# Lipids in store-bought softneck garlic bulb (Allium sativum), negative-mode lipidomics

A softneck garlic bought at a grocery store was peeled to its edible cloves, chopped, freeze-dried and ground, and its lipids were profiled by reversed-phase LC-MS in negative ion mode. The profile was part of a pilot survey of the chemical makeup of common raw plant foods. Negative mode favours acidic lipids such as free fatty acids and phosphatidylinositol, and also detects zwitterionic phosphatidylethanolamine well, so signal strength reflects ionisation as well as amount.

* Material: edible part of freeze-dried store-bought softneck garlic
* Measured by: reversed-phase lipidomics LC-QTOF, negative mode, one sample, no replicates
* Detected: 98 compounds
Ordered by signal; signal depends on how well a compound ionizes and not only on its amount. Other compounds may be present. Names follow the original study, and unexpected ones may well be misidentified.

* PI 16:0_18:2
* Linoleic acid
* PE 34:2
* Oleic acid
* PC 34:2
* PC 36:4
* Arachidic acid
* PE 18:2_18:2
* PE 34:1
* PG 16:0_18:2
* PI 16:0_18:1
* PC 34:1
* FA 24:0
* PC 36:3
* FA 22:0
* PC 35:4
* PE 36:3
* LPC 18:2
* LPE 16:0
* LPE 18:2
* PI 18:2_18:2
* PE 36:1
* FA 23:0
* PI 16:0_18:3
* PC 36:5
* PC 18:1_18:2
* PG 16:0_18:1
* FA 32:0
* PC 36:2
* PI 18:0_18:2
* PI 18:0_18:3
* FA 20:1
* PI 17:0_18:2
* Erucic acid
* PE 36:2
* HexCer 18:1;O3/24:0;O
* PS 16:0_18:2
* LPC 18:1
* FA 21:0
* PE 18:2_24:0
* PS 18:2_22:0
* LPI 18:2
* PE 18:2_22:0
* PE 17:0_18:2
* PC 18:2_18:3
* PG 18:2_18:2
* PE 18:2_23:0
* Juniperic acid
* Cer 18:0;O3/24:0
* PE 15:0_18:2
* LPC 16:0
* PE 38:2
* PC 41:1
* PC 36:1
* PC 34:3
* PC 18:1_18:1
* PC 32:1
* LPG 18:2
* PC 16:0_18:3
* HexCer 14:1;O2/20:0;O
* PS 18:2_24:0
* PC 33:2
* PC 32:0
* PI 15:0_18:2
* PI 18:0_18:1
* PE 14:0_18:2
* FA 27:0
* PG 18:1_18:2
* FA 32:1
* PC 32:2
* PC 16:0_20:3
* HBMP 16:0_18:2_18:2
* LPG 16:0
* FA 20:2
* PI 14:0_18:1
* PE 18:2_20:0
* LPI 16:0
* PE 18:2_25:0
* HexCer 18:1;O3/23:0;O
* FA 26:1
* PE 18:1_24:0
* PE 18:0_18:3
* PC 35:1
* LPC 18:0
* PC 16:0_16:1
* PE 18:2_20:2
* FA 31:0
* PC 16:0_18:2;O
* PC 18:0_18:1
* Cer 34:1;O2
* PC 35:2
* PC 16:0_16:0
* Cer 42:1;O2
* LPE 18:0
* LPE 20:4
* Cer 18:1;O2/24:0
* Cer 34:0;O2
* PC 34:4

Phospholipids carrying linoleate (18:2) with palmitate, such as PI 16:0_18:2 and PE 34:2, lead the list alongside free linoleic and oleic acids, consistent with linoleate being the main fatty acid of garlic. Chloroplast galactolipids and sulfolipids barely feature, as expected for a non-photosynthetic storage organ. Free fatty acids may partly arise from lipid breakdown during chopping and drying, and the material comes from a single retail sample.